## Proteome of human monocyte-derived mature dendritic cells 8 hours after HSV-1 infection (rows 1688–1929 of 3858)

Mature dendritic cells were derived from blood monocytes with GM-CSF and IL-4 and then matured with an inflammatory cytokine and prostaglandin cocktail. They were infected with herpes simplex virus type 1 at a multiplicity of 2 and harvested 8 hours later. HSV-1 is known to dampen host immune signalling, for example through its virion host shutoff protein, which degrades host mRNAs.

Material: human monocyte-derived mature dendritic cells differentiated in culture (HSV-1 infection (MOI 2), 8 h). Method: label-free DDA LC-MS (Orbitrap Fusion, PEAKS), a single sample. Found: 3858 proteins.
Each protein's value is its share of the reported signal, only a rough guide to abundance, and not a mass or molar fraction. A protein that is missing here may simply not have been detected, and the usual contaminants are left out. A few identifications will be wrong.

  C4BPA | 62 ppm
  TAP2 | 62 ppm
  KIF13B | 62 ppm
  PMPCB | 61 ppm
  NMI | 61 ppm
  TIMM44 | 61 ppm
  SEL1L | 61 ppm
  FARSB | 61 ppm
  ALDH4A1 | 61 ppm
  GMFB | 61 ppm
  NUBP1 | 61 ppm
  EEF1E1 | 61 ppm
  DCK | 61 ppm
  NDUFB4 | 61 ppm
  VAMP7 | 61 ppm
  ARHGAP18 | 60 ppm
  PECAM1 | 60 ppm
  BIN2 | 60 ppm
  PVR | 60 ppm
  COMMD9 | 60 ppm
  ATG7 | 60 ppm
  GSTZ1 | 60 ppm
  HMGB3 | 60 ppm
  TIPRL | 60 ppm
  NDUFA7 | 60 ppm
  DNAJB1 | 60 ppm
  NCBP1 | 60 ppm
  SEPHS1 | 60 ppm
  SAE1 | 59 ppm
  CCDC88A | 59 ppm
  RABGGTB | 59 ppm
  COMMD2 | 59 ppm
  CHMP5 | 59 ppm
  TOMM40 | 59 ppm
  LRCH3 | 59 ppm
  DHRS11 | 59 ppm
  NAGA | 59 ppm
  FNTA | 58 ppm
  SIPA1L1 | 58 ppm
  CLPP | 58 ppm
  CAMK1D | 58 ppm
  TAOK3 | 58 ppm
  ACAD9 | 58 ppm
  SLC12A9 | 58 ppm
  SDCBP | 58 ppm
  CSTF1 | 58 ppm
  SH3GLB1 | 58 ppm
  WDFY1 | 58 ppm
  KPNA3 | 58 ppm
  LYN | 57 ppm
  SLC66A3 | 57 ppm
  SLC35A4 | 57 ppm
  CDK2 | 57 ppm
  ADPRH | 57 ppm
  RAB3D | 57 ppm
  GPT | 57 ppm
  DNAJC13 | 57 ppm
  NAXE | 57 ppm
  ERAP1 | 57 ppm
  DDI2 | 57 ppm
  ADRM1 | 57 ppm
  C11orf54 | 57 ppm
  ADPRS | 57 ppm
  ABRAXAS2 | 57 ppm
  CARS | 57 ppm
  IPO5 | 57 ppm
  DGLUCY | 56 ppm
  CMTM6 | 56 ppm
  NUP107 | 56 ppm
  CTPS1 | 56 ppm
  KPNA4 | 56 ppm
  PEF1 | 56 ppm
  GNS | 56 ppm
  GIT2 | 56 ppm
  CUL4A | 56 ppm
  IER3IP1 | 56 ppm
  SUPT6H | 56 ppm
  NRDC | 56 ppm
  PIK3R1 | 56 ppm
  MAP4K4 | 56 ppm
  SRSF10 | 55 ppm
  IQGAP2 | 55 ppm
  SIGLEC9 | 55 ppm
  FARSA | 55 ppm
  WDR44 | 55 ppm
  IRGQ | 55 ppm
  NCF1C | 55 ppm
  RAB13 | 55 ppm
  NHERF1 | 55 ppm
  SF3B5 | 55 ppm
  PXN | 55 ppm
  RANBP3 | 54 ppm
  BTK | 54 ppm
  POFUT1 | 54 ppm
  TNPO3 | 54 ppm
  PGM1 | 54 ppm
  SNRPA | 54 ppm
  ARMT1 | 54 ppm
  UQCRQ | 54 ppm
  VPS11 | 54 ppm
  RBM25 | 54 ppm
  PNPO | 54 ppm
  STXBP3 | 54 ppm
  AKT1 | 54 ppm
  SGTB | 54 ppm
  ACAP2 | 54 ppm
  CBX1 | 54 ppm
  TSFM | 54 ppm
  COPS4 | 54 ppm
  KMO | 54 ppm
  TSG101 | 54 ppm
  F8A1 | 53 ppm
  DPF2 | 53 ppm
  NDUFA2 | 53 ppm
  CD84 | 53 ppm
  IGF2R | 53 ppm
  FGR | 53 ppm
  GLA | 53 ppm
  ATP2B2 | 53 ppm
  RALA | 53 ppm
  LHPP | 53 ppm
  VAV1 | 53 ppm
  SDF2 | 53 ppm
  A0A0B4J2A0 Sedoheptulokinase | 53 ppm
  CSNK2A2 | 53 ppm
  EPHX1 | 53 ppm
  GPD1 | 53 ppm
  RRAGC | 53 ppm
  CRK | 53 ppm
  SLC25A35 | 53 ppm
  PLBD2 | 53 ppm
  DNAJC8 | 52 ppm
  SAR1B | 52 ppm
  NUP62 | 52 ppm
  US11 from Human herpesvirus 1 | 52 ppm
  NAP1L4 | 52 ppm
  P4HA1 | 52 ppm
  CLNS1A | 52 ppm
  NFKBIE | 52 ppm
  SHMT2 | 52 ppm
  EIF1AX | 52 ppm
  MTSS1 | 52 ppm
  DYNLL2 | 52 ppm
  HCN2 | 52 ppm
  VPS26B | 52 ppm
  ACTR10 | 52 ppm
  NAE1 | 52 ppm
  SSR3 | 52 ppm
  VPS28 | 52 ppm
  GUSB | 51 ppm
  UBASH3B | 51 ppm
  MEMO1 | 51 ppm
  WASHC4 | 51 ppm
  ABR | 51 ppm
  ACP2 | 51 ppm
  PRKACA | 51 ppm
  PDS5B | 51 ppm
  GGA2 | 51 ppm
  NIF3L1 | 51 ppm
  DTD1 | 51 ppm
  RAB35 | 51 ppm
  BRCC3 | 51 ppm
  CHMP4A | 51 ppm
  SMARCA5 | 51 ppm
  PREB | 50 ppm
  GRPEL1 | 50 ppm
  KPNA6 | 50 ppm
  TOR1AIP2 | 50 ppm
  RAB30 | 50 ppm
  TSC22D4 | 50 ppm
  PCYT1A | 50 ppm
  DBR1 | 50 ppm
  PPP1R21 | 50 ppm
  RAP1GDS1 | 50 ppm
  SETD3 | 50 ppm
  SRSF4 | 50 ppm
  PPM1G | 50 ppm
  PPP4R3A | 50 ppm
  FTL | 50 ppm
  HSPE1-MOB4 | 50 ppm
  SORD | 50 ppm
  EIF2A | 50 ppm
  DCTN4 | 49 ppm
  DHCR7 | 49 ppm
  PPP2R2A | 49 ppm
  PIK3CA | 49 ppm
  IAH1 | 49 ppm
  PABPC4 | 49 ppm
  BCL10 | 49 ppm
  CHMP6 | 49 ppm
  HLA-B | 49 ppm
  PAK1 | 49 ppm
  PHKB | 49 ppm
  PSMD4 | 49 ppm
  RIPK1 | 49 ppm
  DKC1 | 49 ppm
  OSBPL8 | 49 ppm
  SFXN3 | 49 ppm
  SNAPIN | 49 ppm
  CPT2 | 49 ppm
  ARHGAP30 | 49 ppm
  PDPK1 | 49 ppm
  CYTIP | 48 ppm
  WDR77 | 48 ppm
  TRIR | 48 ppm
  NDUFB3 | 48 ppm
  CUL5 | 48 ppm
  OVCA2 | 48 ppm
  CCDC22 | 48 ppm
  IFI16 | 48 ppm
  PDXDC1 | 48 ppm
  XRN2 | 48 ppm
  PCYOX1 | 48 ppm
  PLCB3 | 48 ppm
  SUMF2 | 48 ppm
  EIF3H | 48 ppm
  PLAA | 48 ppm
  NDUFV2 | 48 ppm
  ENOPH1 | 48 ppm
  MAPK13 | 48 ppm
  OGA | 48 ppm
  WDR82 | 48 ppm
  TXNRD2 | 48 ppm
  COPS8 | 47 ppm
  TKFC | 47 ppm
  CD209 | 47 ppm
  DDX3Y | 47 ppm
  PRKRA | 47 ppm
  AIF1 | 47 ppm
  TUBG1 | 47 ppm
  VPS33A | 47 ppm
  TIAM1 | 47 ppm
  SYPL1 | 47 ppm
  COPG2 | 47 ppm
  TXLNA | 47 ppm
  DNAJB6 | 47 ppm
  PDLIM7 | 47 ppm
  MAPK8 | 47 ppm
  CYP20A1 | 47 ppm
  ATP2B1 | 47 ppm
  DCUN1D1 | 46 ppm
  TEX264 | 46 ppm